**Rhodotorula toruloides RHTO_07364 (Ribosome assembly protein 1)**

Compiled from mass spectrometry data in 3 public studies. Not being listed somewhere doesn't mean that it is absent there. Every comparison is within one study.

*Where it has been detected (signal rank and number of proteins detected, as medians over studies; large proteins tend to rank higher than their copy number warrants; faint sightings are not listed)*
cultured cells | rank 1200 of 2800 (3 studies, 190 to 1300)

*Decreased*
120 h stationary phase vs 48 h exponential phase, in Rhodotorula toruloides cells grown on xylose in batch bioreactors: 3× (n=3)
168 h late stationary phase vs 48 h exponential phase, in Rhodotorula toruloides cells grown on xylose in batch bioreactors: 3× (n=3)